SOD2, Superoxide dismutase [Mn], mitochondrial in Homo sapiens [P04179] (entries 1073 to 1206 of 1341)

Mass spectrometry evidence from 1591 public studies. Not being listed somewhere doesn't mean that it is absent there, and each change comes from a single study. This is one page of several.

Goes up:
cultured human cells (FamC set); Torin plus ATR inhibitor vs Torin alone: 1.4× (n=4)
cultured human cells (FamB set); Torin plus ATR inhibitor vs Torin alone: 1.4× (n=4)
cultured human cells; FBL knockdown vs scrambled control, 96 h: 1.5× (n=3)
secreted proteins in conditioned medium of cultured human cells; STM METTL3 inhibitor vs DMSO: 1.6× (n=4)
cultured human cells; STM METTL3 inhibitor vs DMSO: 2.8× (n=4)
normal human dermal fibroblasts cultured in vitro; conversion into adipocyte-like cells vs non-converted fibroblasts: 2.8× (n=6)
human neocortex-derived neuroepithelial stem cell cultures; 30 days of differentiation vs undifferentiated stem cells: 3.6× (n=3)
human neocortex-derived neuroepithelial stem cell cultures; 60 days of differentiation vs undifferentiated stem cells: 7× (n=3)
human neocortex-derived neuroepithelial stem cell cultures; 90 days of differentiation vs undifferentiated stem cells: 6.9× (n=3)
human neocortex-derived neuroepithelial stem cell cultures; 120 days of differentiation vs undifferentiated stem cells: 8.2× (n=2)
conditioned medium of human DiFi colorectal cancer cells; 3D bioreactor vs 2D plate culture, exomeres: 4× (n=3)
conditioned medium of human DiFi colorectal cancer cells; 3D bioreactor vs 2D plate culture, supermeres: 3.9× (n=3)
pan-cytokeratin-positive keratinocytes laser-microdissected from FFPE skin biopsies of people; toxic epidermal necrolysis vs healthy skin: 1.6× (n=5)
human EW-7 Ewing sarcoma cells with doxycycline-inducible EWSR1-FLI1 shRNA; doxycycline-induced EWSR1-FLI1 knockdown vs untreated: 1.8× (n=3)
subcellular fractions of human fibroblast cells; Sendai virus infection vs uninfected: 1.7× (n=3)
human fibroblast cells; Sendai virus (6 h) vs uninfected: 1.4× (n=2)
human fibroblast cells; Sendai virus (8 h) vs uninfected: 2× (n=2)
human GSC456 glioblastoma stem cells; YRDC knockdown vs control knockdown, both in high threonine medium: 2× (n=4)
human HaCaT keratinocyte cell pellets; IL-1β vs vehicle control: 3.2× (n=5)
human HaCaT keratinocytes; TNF-α (10 ng/ml) vs untreated: 5.5× (n=6)
human HAP1 cells; NUP58 hypomorphic mutant clones vs empty vector control, both early passage: 1.3× (n=3)
human HCC827 lung adenocarcinoma cells; gefitinib-resistant HCC827/GR vs parental HCC827: 10× (n=3)
human HCCLM3 hepatocellular carcinoma cells; TGFB1 (10 ng/mL, 48 h) vs untreated: 2.9× (n=3)
human HEK293 wild-type cells; hypoxia (1% O2, 1 week) vs normoxia (21% O2): 1.7× (n=3)
human induced pluripotent stem cells undergoing hepatogenic differentiation; day 12 of hepatogenic differentiation vs day 0 undifferentiated: 2.3× (n=4)
human induced pluripotent stem cells undergoing hepatogenic differentiation; day 12 of HC3X differentiation vs day 0 undifferentiated: 8.9× (n=4)
human induced pluripotent stem cells undergoing hepatogenic differentiation; day 20 of HC3X differentiation vs day 0 undifferentiated: 25× (n=4)
3D spheroids of primary human hepatocytes; serum-free substitute vs fetal bovine serum at seeding, 2 weeks culture: 1.5× (n=4)
human HFF-1 foreskin fibroblasts; HCMV infection (48 h) vs mock, in wild-type cells: 2.2× (n=4)
human HFF-1 foreskin fibroblasts; HCMV infection (72 h) vs mock, in wild-type cells: 2.2× (n=4)
human HFF-1 foreskin fibroblasts; HCMV infection (48 h) vs mock, in ZAP knockout cells: 2× (n=4)
human HFF-1 foreskin fibroblasts; HCMV infection (72 h) vs mock, in ZAP knockout cells: 1.9× (n=4)
human HFFF-TERT telomerase-immortalised foreskin fibroblasts; MVA infection with cytosine arabinoside (18 h) vs mock-infected: 2.4× (n=2)
immortalized human gingival keratinocyte HGEK-16 cells; HK83 Δhcp vs wild-type HK83, both with A. actinomycetemcomitans JP2: 1.9× (n=6)
immortalized human gingival keratinocyte HGEK-16 cells; HK83 Δtle5 Δglh vs wild-type HK83, both with A. actinomycetemcomitans JP2: 1.8× (n=6)
human HMC3 microglial cells; narciclasine (24 h) vs DMSO: 1.9× (n=3)
human HMC3 microglial cells; Torin2 (24 h) vs DMSO: 2.1× (n=3)
human HT-1080 fibrosarcoma cells; RSL3 vs vehicle (DMSO): 2.3× (n=3)
human HT29 colorectal cancer cells; PHD2 and GSTP1 double knockout vs control: 1.8× (n=3)
human Huh7.5 hepatoma cells transduced with lentivirus; Zika virus infection vs mock, in empty-vector control cells: 2.5× (n=4)
human Huh7.5 hepatoma cells transduced with lentivirus; dengue virus 2 infection vs mock, in empty-vector control cells: 3.8× (n=5)
proliferative early-passage human IMR90 lung fibroblasts; serum starvation (0.01% FBS, 1 day) vs complete medium: 1.8× (n=3)
induced hepatocytes differentiated from human iPSCs in culture vs human induced pluripotent stem cells; induced hepatocytes vs iPSCs, both control: 4.3× (n=5)
human hiPSC-derived Ngn2-induced neurons vs human hiPSCs; Ngn2-induced neurons (18 days) vs hiPSCs: 8.9× (n=2)
human iPSC-derived NGN2-induced glutamatergic neurons; differentiation time point 10 vs time point 1: 2.8× (n=2)
H9 human embryonic stem cells differentiating into induced neurons by NGN2 induction; day 6 vs day 0 of neuronal differentiation: 1.5× (n=2)
H9 human embryonic stem cells differentiating into induced neurons by NGN2 induction; day 8 vs day 0 of neuronal differentiation: 1.5× (n=2)
H9 human embryonic stem cells differentiating into induced neurons by NGN2 induction; day 10 vs day 0 of neuronal differentiation: 1.9× (n=2)
H9 human embryonic stem cells differentiating into induced neurons by NGN2 induction; day 12 vs day 0 of neuronal differentiation: 1.9× (n=2)
human iPSC-derived NGN2-induced glial-free excitatory neurons (igNeurons) differentiated from iPSCs; 9 days of differentiation vs undifferentiated iPSCs: 3.5× (n=3)
human iPSC-derived NGN2-induced glial-free excitatory neurons (igNeurons) differentiated from iPSCs; day 40 neurons vs undifferentiated iPSCs: 11× (n=3)
human iPSC-derived cells carrying doxycycline-inducible NGN2, cultured feeder-free; day 7 of neuronal induction vs undifferentiated iPSCs: 3.1× (n=3)
human iPSC-derived cells carrying doxycycline-inducible NGN2, cultured feeder-free; day 14 of neuronal induction vs undifferentiated iPSCs: 4.1× (n=3)
infrarenal abdominal aorta tissue from human adults; aneurysm tissue without thrombus vs control aorta: 3.7× (n=5)
laser-microdissected inner epidermis (excluding stratum corneum) of human skin biopsies; lesional psoriasis skin vs healthy control skin: 2.2× (n=8)
intestinal biopsies (ileum or colon) from newly diagnosed, treatment-naive patients and healthy controls; Crohn's disease vs healthy control: 1.6× (n=67)
small extracellular vesicles from the supernatant of human iPSC-derived astrocytes; JC polyomavirus infection (day 21) vs mock infection: 1.8× (n=4)
small extracellular vesicles from the supernatant of human iPSC-derived astrocytes; TNFα and IL-1β stimulation (14 days) vs unstimulated: 50× (n=5)
human iPSC-derived cardiomyocytes; day 60 vs day 5 of maturation, wild type: 13× (n=3)
human iPSC-derived cardiomyocytes; day 60 vs day 5 of maturation, cTnC D65A mutant: 9.2× (n=3)
macrophages differentiated from human induced pluripotent stem cells; IFNγ plus LPS (48 h) vs untreated: 3.3× (n=3)
macrophages differentiated from human induced pluripotent stem cells; IFNγ plus LPS vs IL-4 (48 h): 4.1× (n=3)
human iPSC-derived microglia from healthy control lines; LPS (100 ng/ml, 24 h) vs untreated: 2.1× (n=2, technical repeats)
human KOLF2.1J iPSCs differentiated into neurons in culture; day 7 of neuronal differentiation vs undifferentiated iPSCs: 2.1× (n=5)
human KOLF2.1J iPSCs differentiated into neurons in culture; day 10 of neuronal differentiation vs undifferentiated iPSCs: 4.5× (n=5)
human KOLF2.1J iPSCs differentiated into neurons in culture; day 14 of neuronal differentiation vs undifferentiated iPSCs: 5.4× (n=5)
human KOLF2.1J iPSCs differentiated into neurons in culture; day 21 of neuronal differentiation vs undifferentiated iPSCs: 6.2× (n=5)
human KOLF2.1J iPSCs differentiated into neurons in culture; day 28 of neuronal differentiation vs undifferentiated iPSCs: 7× (n=5)
human NGN3-inducible iPSC-derived neurons (NGN3m line) differentiated in culture; day 3 vs day 0 of doxycycline-induced NGN3 differentiation: 1.5× (n=3)
human NGN3-inducible iPSC-derived neurons (NGN3m line) differentiated in culture; day 5 vs day 0 of doxycycline-induced NGN3 differentiation: 2.3× (n=3)
human Ff-I01 iPSCs differentiated into hepatocyte-like cells in 2D culture; day 11 of differentiation vs day 0 iPSCs: 2.3× (n=3)
human Ff-I01 iPSCs differentiated into hepatocyte-like cells in 2D culture; day 13 of differentiation vs day 0 iPSCs: 4.3× (n=3)
human Ff-I01 iPSCs differentiated into hepatocyte-like cells in 2D culture; day 17 of differentiation vs day 0 iPSCs: 8.9× (n=2)
human Ff-I01 iPSCs differentiated into hepatocyte-like cells in 2D culture; day 21 of differentiation vs day 0 iPSCs: 5.8× (n=3)
human jejunal enteroids derived from adult stem cells; apical-out suspension culture vs Matrigel culture, both in differentiation medium for 6 days: 2.1× (n=4)
human JMSU1 bladder cancer cells; erdafitinib-resistant vs parental: 4.1× (n=3)
human K562 cells with SNORD127 gene inactivated; PMA vs untreated, in SNORD127-inactivated cells: 1.8× (n=3)
human K562 cells with SNORD91A gene inactivated; PMA vs untreated, in SNORD91A-inactivated cells: 1.5× (n=4)
NP-40-soluble proteins of human K562 cells; heat shock (1 h recovery) vs mock shock: 1.4× (n=3)
immortalized human KM155C25 skeletal muscle satellite cells; differentiation day 1 (24 h) vs proliferating myoblasts (day -1): 1.7× (n=3)
immortalized human KM155C25 skeletal muscle satellite cells; differentiation day 2 (48 h) vs proliferating myoblasts (day -1): 1.9× (n=3)
immortalized human KM155C25 skeletal muscle satellite cells; differentiation day 3 (72 h) vs proliferating myoblasts (day -1): 1.7× (n=3)
immortalized human KM155C25 skeletal muscle satellite cells; differentiation day 4 (96 h) vs proliferating myoblasts (day -1): 1.6× (n=3)
immune cell-depleted cell pellets (tumor, hepatocyte and stromal cells) from liver tissue of patients with hepatocellular carcinoma; hepatocellular carcinoma tumor vs adjacent non-tumorous liver: 1.5× (n=29)
RIPA-soluble protein fraction of human liver tissue; severe alcohol-related hepatitis vs healthy liver: 3.1× (n=11)
RIPA-soluble protein fraction of human liver tissue; severe alcohol-related hepatitis vs alcohol-related cirrhosis: 2.3× (n=12)
RIPA-insoluble protein fraction of human liver tissue; severe alcohol-related hepatitis vs healthy liver: 3.5× (n=11)
RIPA-insoluble protein fraction of human liver tissue; severe alcohol-related hepatitis vs alcohol-related cirrhosis: 2.1× (n=11)
human LNCaP prostate cancer cells grown as 3D organoids in matrix; bicalutamide-resistant vs parental: 2.2× (n=4)
human LNCaP prostate cancer cells grown as 3D organoids in matrix; apalutamide-resistant vs parental: 2× (n=4)
human LNCaP cells; compound T (48 h) vs DMSO: 1.5× (n=3)
cultured human lung microvascular endothelial cells; TNF (24 h) vs untreated: 5.8× (n=3)
monocyte-derived myeloid cells from healthy human blood donors vs monocytes from healthy human blood donors; M1 macrophages vs monocytes: 18× (n=3)
monocyte-derived myeloid cells from healthy human blood donors vs monocytes from healthy human blood donors; M2 macrophages vs monocytes: 8.8× (n=3)
human MCF10A cells; TGF-β1 (10 days) vs untreated: 2.6× (n=2)
human MDA-MB-231 breast cancer cells; CD44 siRNA knockdown vs control: 1.4× (n=3)
human MDA-MB-231 breast cancer cells; palbociclib (7 days) vs DMSO, in serum-containing medium: 3.3× (n=2)
human MDA-MB-231 breast cancer cells; palbociclib (7 days) vs DMSO, serum-free medium for the last 24 h: 2.6× (n=3)
serum-free culture medium of human MDA-MB-231 breast cancer cells; palbociclib (7 days) vs DMSO: 3.7× (n=3)
human MOLM-14 acute myeloid leukemia cells; 100 nM crenolanib vs DMSO control: 1.5× (n=3)
human MOLM-14 acute myeloid leukemia cells; crenolanib plus HPI-1 combination vs DMSO control: 1.3× (n=3)
surface proteins of human monocyte-derived macrophages differentiated in culture from CD14+ blood monocytes; interferon gamma (M1 polarisation) vs M-CSF-only control: 1.7× (n=2)
monocyte-derived myeloid cells from healthy human blood donors; CAF-induced MDSC vs immature dendritic cells: 2.7× (n=3)
primary human myotubes differentiated in culture from skeletal muscle myoblasts in serum-free medium; day 10 vs day 1 of differentiation, without IGF1: 1.6× (n=4)
human NB1 neuroblastoma cells; ALKAL2 with lorlatinib vs ALKAL2 alone, 24 h: 1.4× (n=2)
human NCI-H1944 lung adenocarcinoma cells; IFN-γ (48 h) vs no IFN-γ, both with negative control siRNA: 1.3× (n=3)
human NCI-H1944 lung adenocarcinoma cells; IFN-γ (48 h) vs no IFN-γ, both with PTP4A1 siRNA: 1.5× (n=3)
human epithelial ovarian cancer cells; re-adherent cells vs spheroids: 2.4× (n=3)
human OVCAR-8 ovarian cancer cells; ATG9A knockout vs sgGAL4 control: 2.3× (n=3)
human PANC-1 pancreatic cancer cells; RMC-7977 (168 h) vs DMSO: 2.3× (n=3)
human pancreatic ductal adenocarcinoma cells; sotorasib (3 days) vs DMSO: 1.9× (n=3)
human pancreatic ductal adenocarcinoma cells; sotorasib plus JWJ-01-306 vs sotorasib alone (3 days): 1.6× (n=3)
human pancreatic ductal adenocarcinoma cells; sotorasib (5 days) vs DMSO: 2.2× (n=3)
human pancreatic ductal adenocarcinoma cells; sotorasib plus JWJ-01-306 vs sotorasib alone (5 days): 1.6× (n=3)
pancreatic cells differentiated in vitro from human embryonic stem cell line HUES8; day 59 duct-like organoids vs day 13 pancreatic progenitors: 1.5× (n=3)
human PaTu-8902 pancreatic cancer cells; 500 nM brequinar (7 days) vs DMSO: 1.4× (n=3)
human PaTu-8902 pancreatic cancer cells; 5 uM brequinar (7 days) vs DMSO: 2× (n=3)
human PaTu-8988T pancreatic cancer cells; 5 uM brequinar (24 h) vs DMSO: 1.6× (n=3)
human ReNcell neural stem cells differentiated into neurons; day 8 vs day 0 of neuronal induction, 2D culture: 1.8× (n=2)
human ReNcell neural stem cells differentiated into neurons; day 18 vs day 0 of neuronal induction, 2D culture: 2.3× (n=2)
human RPE1 cells arrested in G1 with palbociclib; palbociclib 6 days vs 2 days: 2.3× (n=3)
human RPTEC/TERT1 renal proximal tubular epithelial cells; FLCN knockout vs FLCN wild-type: 3× (n=3)
whole saliva of adults aged 55-64 years; periodontitis vs periodontally healthy: 2× (n=15)
in vitro differentiated human SGBS adipocytes; 10 µM TBBPA vs DMSO (8 days): 3.6× (n=4)
in vitro differentiated human SGBS adipocytes; 10 µM TCBPA vs DMSO (8 days): 2× (n=4)
human SH-SY5Y neuroblastoma cells; retinoic acid (7 days) vs vehicle: 1.9× (n=3)
human SH-SY5Y neuroblastoma cells; differentiated vs undifferentiated, wild type: 2× (n=3)
human SH-SY5Y neuroblastoma cells; FT671 vs DMSO, undifferentiated: 2× (n=3)
human SH-SY5Y neuroblastoma cells; retinoic acid in 10% FBS for 6 days vs undifferentiated: 1.7× (n=3)
human SH-SY5Y neuroblastoma cells; retinoic acid then retinoic acid plus TPA in 10% FBS for 6 days vs undifferentiated: 2.3× (n=3)
human SH-SY5Y neuroblastoma cells; retinoic acid then retinoic acid plus TPA in 3% FBS for 6 days vs undifferentiated: 1.8× (n=3)
human SH-SY5Y neuroblastoma cells; differentiation for 10 days vs undifferentiated, wild type: 8.3× (n=3)
vastus lateralis skeletal muscle of adult women; long-term endurance training vs untrained, in women: 1.4× (n=8)
human SK-HEP-1 hepatocellular carcinoma cells; 3D culture vs 2D culture: 3.3× (n=4)